== MAP4K4 – Mitogen-activated protein kinase kinase kinase kinase 4, Chlorocebus sabaeus ==

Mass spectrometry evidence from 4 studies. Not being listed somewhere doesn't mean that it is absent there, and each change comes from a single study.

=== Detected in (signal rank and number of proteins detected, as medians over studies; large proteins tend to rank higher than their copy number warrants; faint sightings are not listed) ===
• Vero E6 cells	#1400 of 5100 (2 studies, 510 to 2300)
• Vero E6 cells (Chlorocebus sabaeus with Severe acute respiratory syndrome coronavirus 2)	#2000 of 4400 (3 studies, 540 to 2100)
• COS-7 cells	#2800 of 7900 (1 study)